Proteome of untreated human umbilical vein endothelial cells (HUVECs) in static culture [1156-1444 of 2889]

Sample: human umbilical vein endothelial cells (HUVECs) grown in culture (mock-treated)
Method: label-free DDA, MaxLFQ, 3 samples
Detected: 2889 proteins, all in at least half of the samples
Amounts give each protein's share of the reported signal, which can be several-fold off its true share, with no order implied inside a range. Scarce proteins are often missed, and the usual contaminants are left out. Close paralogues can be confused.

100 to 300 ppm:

| gene | accession | name |
| --- | --- | --- |
| ACADM | P11310 | Medium-chain specific acyl-CoA dehydrogenase, mitochondrial |
| ACADVL | P49748 | Very long-chain specific acyl-CoA dehydrogenase, mitochondrial |
| AGPS | O00116 | Alkyldihydroxyacetonephosphate synthase, peroxisomal |
| AP3B1 | O00203 | AP-3 complex subunit beta-1 |
| CARM1 | Q86X55 | Histone-arginine methyltransferase CARM1 |
| CDK4 | P11802 | Cyclin-dependent kinase 4 |
| CDK5RAP3 | Q96JB5 | CDK5 regulatory subunit-associated protein 3 |
| COMT | P21964 | Catechol O-methyltransferase |
| COX4I1 | P13073 | Cytochrome c oxidase subunit 4 isoform 1, mitochondrial |
| CSNK2A1/CSNK2A3 | P68400 | Casein kinase II subunit alpha |
| CTBP1 | Q13363 | C-terminal-binding protein 1 |
| DBNL | Q9UJU6 | Drebrin-like protein |
| DNPEP | Q9ULA0 | Aspartyl aminopeptidase |
| DYNC1I2 | Q13409 | Cytoplasmic dynein 1 intermediate chain 2 |
| ENOPH1 | Q9UHY7 | Enolase-phosphatase E1 |
| FKBP10 | Q96AY3 | Peptidyl-prolyl cis-trans isomerase FKBP10 |
| GCDH | Q92947 | Glutaryl-CoA dehydrogenase, mitochondrial |
| GYG1 | P46976 | Glycogenin-1 |
| ITPR3 | Q14573 | Inositol 1,4,5-trisphosphate-gated calcium channel ITPR3 |
| MAPK1 | P28482 | Mitogen-activated protein kinase 1 |
| MAT2B | Q9NZL9 | Methionine adenosyltransferase 2 subunit beta |
| MCCC2 | Q9HCC0 | Methylcrotonoyl-CoA carboxylase beta chain, mitochondrial |
| MLEC | Q14165 | Malectin |
| NDUFS2 | O75306 | NADH dehydrogenase [ubiquinone] iron-sulfur protein 2, mitochondrial |
| NSDHL | Q15738 | Sterol-4-alpha-carboxylate 3-dehydrogenase, decarboxylating |
| NUP98 | P52948 | Nuclear pore complex protein Nup98-Nup96 |
| PGRMC2 | O15173 | Membrane-associated progesterone receptor component 2 |
| PMPCB | O75439 | Mitochondrial-processing peptidase subunit beta |
| PNPO | Q9NVS9 | Pyridoxine-5'-phosphate oxidase |
| PRKCA | P17252 | Protein kinase C alpha type |
| PTRH2 | Q9Y3E5 | Peptidyl-tRNA hydrolase 2, mitochondrial |
| RAB8A | P61006 | Ras-related protein Rab-8A |
| RAE1 | P78406 | mRNA export factor RAE1 |
| RALA | P11233 | Ras-related protein Ral-A |
| RFC2 | P35250 | Replication factor C subunit 2 |
| SEPTIN10 | Q9P0V9 | Septin-10 |
| SON | P18583 | Protein SON |
| SRSF10 | O75494 | Serine/arginine-rich splicing factor 10 |
| STOM | P27105 | Stomatin |
| STX7 | O15400 | Syntaxin-7 |
| TBCB | Q99426 | Tubulin-folding cofactor B |
| TBL1XR1 | Q9BZK7 | F-box-like/WD repeat-containing protein TBL1XR1 |
| TFG | Q92734 | Protein TFG |
| TIMM13 | Q9Y5L4 | Mitochondrial import inner membrane translocase subunit Tim13 |
| TMED9 | Q9BVK6 | Transmembrane emp24 domain-containing protein 9 |
| TOMM34 | Q15785 | Mitochondrial import receptor subunit TOM34 |
| TRIP12 | Q14669 | E3 ubiquitin-protein ligase TRIP12 |
| TTC1 | Q99614 | Tetratricopeptide repeat protein 1 |
| UFD1 | Q92890 | Ubiquitin recognition factor in ER-associated degradation protein 1 |
| VAPB | O95292 | Vesicle-associated membrane protein-associated protein B/C |
| ZYX | Q15942 | Zyxin |

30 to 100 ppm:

| gene | accession | protein |
| --- | --- | --- |
| ABCF2 | Q9UG63 | ATP-binding cassette sub-family F member 2 |
| ACIN1 | Q9UKV3 | Apoptotic chromatin condensation inducer in the nucleus |
| ACOT13 | Q9NPJ3 | Acyl-coenzyme A thioesterase 13 |
| AIMP2 | Q13155 | Aminoacyl tRNA synthase complex-interacting multifunctional protein 2 |
| ALDH1L2 | Q3SY69 | Mitochondrial 10-formyltetrahydrofolate dehydrogenase |
| ALDH2 | P05091 | Aldehyde dehydrogenase, mitochondrial |
| ALDH6A1 | Q02252 | Methylmalonate-semialdehyde/malonate-semialdehyde dehydrogenase [acylating], mitochondrial |
| AP1B1 | Q10567 | AP-1 complex subunit beta-1 |
| APMAP | Q9HDC9 | Adipocyte plasma membrane-associated protein |
| ARF5 | P84085 | ADP-ribosylation factor 5 |
| ARL8B | Q9NVJ2 | ADP-ribosylation factor-like protein 8B |
| ASAH1 | Q13510 | Acid ceramidase |
| ASPH | Q12797 | Aspartyl/asparaginyl beta-hydroxylase |
| ATG3 | Q9NT62 | Ubiquitin-like-conjugating enzyme ATG3 |
| ATP2B1 | P20020 | Plasma membrane calcium-transporting ATPase 1 |
| ATP5MF | P56134 | ATP synthase F(0) complex subunit f, mitochondrial |
| ATP6V1C1 | P21283 | V-type proton ATPase subunit C 1 |
| ATP6V1G1 | O75348 | V-type proton ATPase subunit G 1 |
| BAG6 | P46379 | Large proline-rich protein BAG6 |
| BCKDK | O14874 | Branched-chain alpha-ketoacid dehydrogenase kinase |
| BDH1 | Q02338 | D-beta-hydroxybutyrate dehydrogenase, mitochondrial |
| BIN1 | O00499 | Myc box-dependent-interacting protein 1 |
| BPNT1 | O95861 | 3'(2'),5'-bisphosphate nucleotidase 1 |
| BZW2 | Q9Y6E2 | eIF5-mimic protein 1 |
| CALD1 | Q05682 | Caldesmon |
| CAPN1 | P07384 | Calpain-1 catalytic subunit |
| CASP3 | P42574 | Caspase-3 |
| CASP4 | P49662 | Caspase-4 |
| CAV1 | Q03135 | Caveolin-1 |
| CBR3 | O75828 | Carbonyl reductase [NADPH] 3 |
| CDC5L | Q99459 | Cell division cycle 5-like protein |
| CDK11B/CDK11A | P21127 | Cyclin-dependent kinase 11B |
| CETN2 | P41208 | Centrin-2 |
| CIRBP | Q14011 | Cold-inducible RNA-binding protein |
| CLINT1 | Q14677 | Clathrin interactor 1 |
| CNOT1 | A5YKK6 | CCR4-NOT transcription complex subunit 1 |
| CNP | P09543 | 2',3'-cyclic-nucleotide 3'-phosphodiesterase |
| COPS3 | Q9UNS2 | COP9 signalosome complex subunit 3 |
| COPS6 | Q7L5N1 | COP9 signalosome complex subunit 6 |
| CORO1B | Q9BR76 | Coronin-1B |
| COX5B | P10606 | Cytochrome c oxidase subunit 5B, mitochondrial |
| CPNE1 | Q99829 | Copine-1 |
| CPPED1 | Q9BRF8 | Serine/threonine-protein phosphatase CPPED1 |
| CPSF2 | Q9P2I0 | Cleavage and polyadenylation specificity factor subunit 2 |
| CRIP2 | P52943 | Cysteine-rich protein 2 |
| CSNK2A2 | P19784 | Casein kinase II subunit alpha' |
| CSRP1 | P21291 | Cysteine and glycine-rich protein 1 |
| CTNNBL1 | Q8WYA6 | Beta-catenin-like protein 1 |
| CTSC | P53634 | Dipeptidyl peptidase 1 |
| CTSZ | Q9UBR2 | Cathepsin Z |
| CUL5 | Q93034 | Cullin-5 |
| CYFIP1 | Q7L576 | Cytoplasmic FMR1-interacting protein 1 |
| CYP51A1 | Q16850 | Lanosterol 14-alpha demethylase |
| CZIB | Q9NWV4 | CXXC motif containing zinc binding protein |
| DCPS | Q96C86 | m7GpppX diphosphatase |
| DCTD | P32321 | Deoxycytidylate deaminase |
| DDAH1 | O94760 | N(G),N(G)-dimethylarginine dimethylaminohydrolase 1 |
| DDX42 | Q86XP3 | ATP-dependent RNA helicase DDX42 |
| DDX6 | P26196 | Probable ATP-dependent RNA helicase DDX6 |
| DHCR7 | Q9UBM7 | 7-dehydrocholesterol reductase |
| DHPS | P49366 | Deoxyhypusine synthase |
| DHX30 | Q7L2E3 | ATP-dependent RNA helicase DHX30 |
| DNAJA3 | Q96EY1 | DnaJ homolog subfamily A member 3, mitochondrial |
| DNAJC13 | O75165 | DnaJ homolog subfamily C member 13 |
| DRG1 | Q9Y295 | Developmentally-regulated GTP-binding protein 1 |
| EDC4 | Q6P2E9 | Enhancer of mRNA-decapping protein 4 |
| EHD2 | Q9NZN4 | EH domain-containing protein 2 |
| FADS2 | O95864 | Acyl-CoA 6-desaturase |
| FAF2 | Q96CS3 | FAS-associated factor 2 |
| FAM3C | Q92520 | Protein FAM3C |
| FKBP8 | Q14318 | Peptidyl-prolyl cis-trans isomerase FKBP8 |
| FTH1 | P02794 | Ferritin heavy chain |
| GATD3 | P0DPI2 | Glutamine amidotransferase-like class 1 domain-containing protein 3, mitochondrial |
| GFUS | Q13630 | GDP-L-fucose synthase |
| GIGYF2 | Q6Y7W6 | GRB10-interacting GYF protein 2 |
| GLB1 | P16278 | Beta-galactosidase |
| GMFB | P60983 | Glia maturation factor beta |
| GNG12 | Q9UBI6 | Guanine nucleotide-binding protein G(I)/G(S)/G(O) subunit gamma-12 |
| GNPNAT1 | Q96EK6 | Glucosamine 6-phosphate N-acetyltransferase |
| GPX4 | P36969 | Phospholipid hydroperoxide glutathione peroxidase GPX4 |
| GRB2 | P62993 | Growth factor receptor-bound protein 2 |
| GRSF1 | Q12849 | G-rich sequence factor 1 |
| GSR | P00390 | Glutathione reductase, mitochondrial |
| GTPBP4 | Q9BZE4 | GTP-binding protein 4 |
| H1-10 | Q92522 | Histone H1.10 |
| HCCS | P53701 | Holocytochrome c-type synthase |
| HEBP1 | Q9NRV9 | Heme-binding protein 1 |
| HEXA | P06865 | Beta-hexosaminidase subunit alpha |
| HGS | O14964 | Hepatocyte growth factor-regulated tyrosine kinase substrate |
| HIP1R | O75146 | Huntingtin-interacting protein 1-related protein |
| HLA-A | P04439 | HLA class I histocompatibility antigen, A alpha chain |
| HMGB3 | O15347 | High mobility group protein B3 |
| HMOX2 | P30519 | Heme oxygenase 2 |
| ICAM1 | P05362 | Intercellular adhesion molecule 1 |
| IDE | P14735 | Insulin-degrading enzyme |
| IDH3A | P50213 | Isocitrate dehydrogenase [NAD] subunit alpha, mitochondrial |
| IKBIP | Q70UQ0 | Inhibitor of nuclear factor kappa-B kinase-interacting protein |
| ILK | Q13418 | Scaffold protein ILK |
| INA | Q16352 | Alpha-internexin |
| INTS7 | Q9NVH2 | Integrator complex subunit 7 |
| ISYNA1 | Q9NPH2 | Inositol-3-phosphate synthase 1 |
| ITPRID2 | P28290 | Protein ITPRID2 |
| KPNA6/KPNA5 | O60684 | Importin subunit alpha-7 |
| KRR1 | Q13601 | KRR1 small subunit processome component homolog |
| LACTB | P83111 | Serine beta-lactamase-like protein LACTB, mitochondrial |
| LAMB1 | P07942 | Laminin subunit beta-1 |
| LAMTOR1 | Q6IAA8 | Ragulator complex protein LAMTOR1 |
| LBR | Q14739 | Delta(14)-sterol reductase LBR |
| LMAN2 | Q12907 | Vesicular integral-membrane protein VIP36 |
| LRPAP1 | P30533 | Alpha-2-macroglobulin receptor-associated protein |
| LSM3 | P62310 | U6 snRNA-associated Sm-like protein LSm3 |
| LYAR | Q9NX58 | Cell growth-regulating nucleolar protein |
| LYPLA1 | O75608 | Acyl-protein thioesterase 1 |
| M6PR | P20645 | Cation-dependent mannose-6-phosphate receptor |
| MACROD1 | Q9BQ69 | ADP-ribose glycohydrolase MACROD1 |
| MCFD2 | Q8NI22 | Multiple coagulation factor deficiency protein 2 |
| METAP1 | P53582 | Methionine aminopeptidase 1 |
| MKI67 | P46013 | Proliferation marker protein Ki-67 |
| MMAB | Q96EY8 | Corrinoid adenosyltransferase MMAB |
| MOB1A/MOB1B | Q9H8S9 | MOB kinase activator 1A |
| MT-CO2 | P00403 | Cytochrome c oxidase subunit 2 |
| MYO6 | Q9UM54 | Unconventional myosin-VI |
| NAA50 | Q9GZZ1 | N-alpha-acetyltransferase 50 |
| NCAPD2 | Q15021 | Condensin complex subunit 1 |
| NDUFA13 | Q9P0J0 | NADH dehydrogenase [ubiquinone] 1 alpha subcomplex subunit 13 |
| NDUFA5 | Q16718 | NADH dehydrogenase [ubiquinone] 1 alpha subcomplex subunit 5 |
| NDUFA8 | P51970 | NADH dehydrogenase [ubiquinone] 1 alpha subcomplex subunit 8 |
| NDUFAB1 | O14561 | Acyl carrier protein, mitochondrial |
| NDUFS8 | O00217 | NADH dehydrogenase [ubiquinone] iron-sulfur protein 8, mitochondrial |
| NIF3L1 | Q9GZT8 | NIF3-like protein 1 |
| NIFK | Q9BYG3 | MKI67 FHA domain-interacting nucleolar phosphoprotein |
| NIPSNAP3A | Q9UFN0 | Protein NipSnap homolog 3A |
| NOC2L | Q9Y3T9 | Nucleolar complex protein 2 homolog |
| NQO2 | P16083 | Ribosyldihydronicotinamide dehydrogenase [quinone] |
| NRDC | O43847 | Nardilysin |
| NSFL1C | Q9UNZ2 | NSFL1 cofactor p47 |
| NT5DC1 | Q5TFE4 | 5'-nucleotidase domain-containing protein 1 |
| NTMT1 | Q9BV86 | N-terminal Xaa-Pro-Lys N-methyltransferase 1 |
| NUP153 | P49790 | Nuclear pore complex protein Nup153 |
| NUP155 | O75694 | Nuclear pore complex protein Nup155 |
| NUP205 | Q92621 | Nuclear pore complex protein Nup205 |
| NUP85 | Q9BW27 | Nuclear pore complex protein Nup85 |
| OSBP | P22059 | Oxysterol-binding protein 1 |
| P4HA1 | P13674 | Prolyl 4-hydroxylase subunit alpha-1 |
| PABPN1 | Q86U42 | Polyadenylate-binding protein 2 |
| PAFAH1B1 | P43034 | Platelet-activating factor acetylhydrolase IB subunit beta |
| PALM2AKAP2 | Q9Y2D5 | PALM2-AKAP2 fusion protein |
| PARVA | Q9NVD7 | Alpha-parvin |
| PCNP | Q8WW12 | PEST proteolytic signal-containing nuclear protein |
| PDCD11 | Q14690 | Protein RRP5 homolog |
| PDS5A | Q29RF7 | Sister chromatid cohesion protein PDS5 homolog A |
| PES1 | O00541 | Pescadillo homolog |
| PGP | A6NDG6 | Glycerol-3-phosphate phosphatase |
| PHPT1 | Q9NRX4 | 14 kDa phosphohistidine phosphatase |
| PITHD1 | Q9GZP4 | PITH domain-containing protein 1 |
| PITPNB | P48739 | Phosphatidylinositol transfer protein beta isoform |
| PLD3 | Q8IV08 | 5'-3' exonuclease PLD3 |
| PM20D2 | Q8IYS1 | Xaa-Arg dipeptidase |
| POGLUT3 | Q7Z4H8 | Protein O-glucosyltransferase 3 |
| POLE3 | Q9NRF9 | DNA polymerase epsilon subunit 3 |
| POLR2H | P52434 | DNA-directed RNA polymerases I, II, and III subunit RPABC3 |
| PPIH | O43447 | Peptidyl-prolyl cis-trans isomerase H |
| PPP1R14B | Q96C90 | Protein phosphatase 1 regulatory subunit 14B |
| PPP2R2A | P63151 | Serine/threonine-protein phosphatase 2A 55 kDa regulatory subunit B alpha isoform |
| PPP3CA | Q08209 | Protein phosphatase 3 catalytic subunit alpha |
| PPP3R1 | P63098 | Calcineurin subunit B type 1 |
| PPP6C | O00743 | Serine/threonine-protein phosphatase 6 catalytic subunit |
| PRPF3 | O43395 | U4/U6 small nuclear ribonucleoprotein Prp3 |
| PRPF4 | O43172 | U4/U6 small nuclear ribonucleoprotein Prp4 |
| PRRC2C | Q9Y520 | Protein PRRC2C |
| PSMD10 | O75832 | 26S proteasome non-ATPase regulatory subunit 10 |
| PSMD9 | O00233 | 26S proteasome non-ATPase regulatory subunit 9 |
| PSPC1 | Q8WXF1 | Paraspeckle component 1 |
| PTPA | Q15257 | Serine/threonine-protein phosphatase 2A activator |
| PYCR1 | P32322 | Pyrroline-5-carboxylate reductase 1, mitochondrial |
| RAB10 | P61026 | Ras-related protein Rab-10 |
| RAB13 | P51153 | Ras-related protein Rab-13 |
| RAD23A | P54725 | UV excision repair protein RAD23 homolog A |
| RANBP3 | Q9H6Z4 | Ran-binding protein 3 |
| RAP2B | P61225 | Ras-related protein Rap-2b |
| RCN2 | Q14257 | Reticulocalbin-2 |
| RFC5 | P40937 | Replication factor C subunit 5 |
| RHEB | Q15382 | GTP-binding protein Rheb |
| RMDN1 | Q96DB5 | Regulator of microtubule dynamics protein 1 |
| RNF123 | Q5XPI4 | E3 ubiquitin-protein ligase RNF123 |
| RNPS1 | Q15287 | RNA-binding protein with serine-rich domain 1 |
| RPA2 | P15927 | Replication protein A 32 kDa subunit |
| RPE | Q96AT9 | Ribulose-phosphate 3-epimerase |
| RPL36AL/RPL36A | Q969Q0 | Ribosomal protein eL42-like |
| RPL37A | P61513 | Large ribosomal subunit protein eL43 |
| RRAS2 | P62070 | Ras-related protein R-Ras2 |
| RRP12 | Q5JTH9 | RRP12-like protein |
| RSU1 | Q15404 | Ras suppressor protein 1 |
| RTCA | O00442 | RNA 3'-terminal phosphate cyclase |
| SAP18 | O00422 | Histone deacetylase complex subunit SAP18 |
| SCARB2 | Q14108 | Lysosome membrane protein 2 |
| SEC23A | Q15436 | Protein transport protein Sec23A |
| SEC61G | P60059 | Protein transport protein Sec61 subunit gamma |
| SFXN3 | Q9BWM7 | Sideroflexin-3 |
| SMU1 | Q2TAY7 | WD40 repeat-containing protein SMU1 |
| SNCA | P37840 | Alpha-synuclein |
| SNRPA | P09012 | U1 small nuclear ribonucleoprotein A |
| SNX6 | Q9UNH7 | Sorting nexin-6 |
| SOAT1 | P35610 | Sterol O-acyltransferase 1 |
| SP100 | P23497 | Nuclear autoantigen Sp-100 |
| SPR | P35270 | Sepiapterin reductase |
| ST8SIA1/ST8SIA5 | Q92185 | Alpha-N-acetylneuraminide alpha-2,8-sialyltransferase |
| STK10 | O94804 | Serine/threonine-protein kinase 10 |
| STK26 | Q9P289 | Serine/threonine-protein kinase 26 |
| STT3B | Q8TCJ2 | Dolichyl-diphosphooligosaccharide--protein glycosyltransferase subunit STT3B |
| STXBP3 | O00186 | Syntaxin-binding protein 3 |
| SUCLG1 | P53597 | Succinate--CoA ligase [ADP/GDP-forming] subunit alpha, mitochondrial |
| SUGT1 | Q9Y2Z0 | Protein SGT1 homolog |
| TBC1D15 | Q8TC07 | TBC1 domain family member 15 |
| TES | Q9UGI8 | Testin |
| TIAL1 | Q01085 | Nucleolysin TIAR |
| TIMM10 | P62072 | Mitochondrial import inner membrane translocase subunit Tim10 |
| TIMM9 | Q9Y5J7 | Mitochondrial import inner membrane translocase subunit Tim9 |
| TMED5 | Q9Y3A6 | Transmembrane emp24 domain-containing protein 5 |
| TMEM263 | Q8WUH6 | Transmembrane protein 263 |
| TMOD3 | Q9NYL9 | Tropomodulin-3 |
| TOP2B | Q02880 | DNA topoisomerase 2-beta |
| TRAPPC3 | O43617 | Trafficking protein particle complex subunit 3 |
| TRIP10 | Q15642 | Cdc42-interacting protein 4 |
| TRMT112 | Q9UI30 | Multifunctional methyltransferase subunit TRM112-like protein |
| TSNAX | Q99598 | Translin-associated protein X |
| TXLNA | P40222 | Alpha-taxilin |
| UBE2D2/UBE2D3 | P62837 | Ubiquitin-conjugating enzyme E2 D2 |
| USP15 | Q9Y4E8 | Ubiquitin carboxyl-terminal hydrolase 15 |
| USP39 | Q53GS9 | Ubiquitin carboxyl-terminal hydrolase 39 |
| USP9X | Q93008 | Ubiquitin carboxyl-terminal hydrolase 9X |
| VAMP3 | Q15836 | Vesicle-associated membrane protein 3 |
| VASP | P50552 | Vasodilator-stimulated phosphoprotein |
| VPS26A | O75436 | Vacuolar protein sorting-associated protein 26A |
| WDR36 | Q8NI36 | WD repeat-containing protein 36 |
| ZC3H15 | Q8WU90 | Zinc finger CCCH domain-containing protein 15 |
| ZC3HAV1 | Q7Z2W4 | Zinc finger CCCH-type antiviral protein 1 |
| ZMPSTE24 | O75844 | CAAX prenyl protease 1 homolog |